Title: Plasmodium falciparum PF3D7_1452000 (Rhoptry neck protein 2)

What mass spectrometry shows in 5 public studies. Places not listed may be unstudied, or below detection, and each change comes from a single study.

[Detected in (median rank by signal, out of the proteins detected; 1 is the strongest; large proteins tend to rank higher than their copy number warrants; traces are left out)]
  cultured cells (Plasmodium falciparum with Homo sapiens) — no. 150 of 2500 (1 study)
  cultured cells — no. 640 of 3500 (3 studies, 270 to 870)
  gametocytes — no. 780 of 4300 (1 study)
  asexual blood stage (Plasmodium falciparum with Homo sapiens) — no. 1600 of 5900 (1 study)

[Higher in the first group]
  DPL deletion vs wild type, day 9, in Plasmodium falciparum IGP2 gametocytes in cultured human red blood cells: 1.7× (n=4)